# VIT_18s0001g10820 26S proteasome non-ATPase regulatory subunit 14-like, Vitis vinifera

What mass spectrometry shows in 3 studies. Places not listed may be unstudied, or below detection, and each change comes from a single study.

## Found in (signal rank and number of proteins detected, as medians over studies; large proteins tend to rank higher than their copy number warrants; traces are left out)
  leaf petiole; rank 330 of 3900 (1 study)
  leaf petiole (Vitis vinifera with Grapevine red blotch virus); rank 360 of 4000 (1 study)
  leaf; rank 670 of 2900 (1 study)
  berry mesocarp; rank 460 of 1400 (1 study)
  leaf (Vitis vinifera with Grapevine red blotch virus); rank 720 of 3000 (1 study)
  berry skin (Vitis vinifera with Vitis labrusca); rank 400 of 820 (1 study)
  berry skin (Vitis vinifera with Vitis berlandieri with Vitis riparia); rank 460 of 1000 (1 study)
  young leaf (Vitis vinifera with Grapevine red blotch virus); rank 730 of 2400 (1 study)
  young leaf; rank 730 of 2400 (1 study)
  berry skin; rank 510 of 1000 (1 study)